PA5430 (Sulphur transport domain-containing protein) in Pseudomonas aeruginosa

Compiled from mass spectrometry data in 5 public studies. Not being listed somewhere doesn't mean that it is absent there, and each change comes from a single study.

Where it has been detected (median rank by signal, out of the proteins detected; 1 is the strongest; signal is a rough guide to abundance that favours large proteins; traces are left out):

- cultured cells (Pseudomonas aeruginosa with Pseudomonas phage phiKZ): #1800 of 2700 (1 study)
- cultured cells (Pseudomonas aeruginosa with Pseudomonas phage WCHPA-P1): #2100 of 3400 (1 study)
- cultured cells: #2800 of 4100 (1 study)

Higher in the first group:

- oxaborole-resistant mutant 11 vs wild type [Pseudomonas aeruginosa cultured in LB medium to early stationary phase]: quantified only in Mutant 11 (n=4)
- 10 µM D3 vs DMSO [Pseudomonas aeruginosa PAO1 cells]: 2.3x (n=4)